alpha-Amino-epsilon-caprolactam

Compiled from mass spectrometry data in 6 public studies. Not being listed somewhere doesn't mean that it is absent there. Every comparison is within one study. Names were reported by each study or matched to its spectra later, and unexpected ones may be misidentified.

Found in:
- blood plasma (Homo sapiens): 4 studies
- cecum (Mus musculus with Escherichia coli): 1 study
- cecum (Mus musculus): 1 study
- feces (microbial community with Homo sapiens): 1 study